== Kinesin-like protein (KIF5C), Sus scrofa [A0A480PZV2] ==

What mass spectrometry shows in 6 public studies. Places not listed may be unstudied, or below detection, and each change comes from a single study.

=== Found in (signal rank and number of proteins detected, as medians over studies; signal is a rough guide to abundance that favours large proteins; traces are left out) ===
• pituitary gland — #160 of 6400 (1 study)
• cerebral cortex — #330 of 4600 (1 study)
• caudate nucleus — #470 of 5100 (1 study)
• pancreatic ductal organoids — #1100 of 8300 (1 study)
• heart left ventricle — #1300 of 3500 (1 study)
• pancreas — #2900 of 6000 (1 study)
• left atrium — #3300 of 5200 (1 study)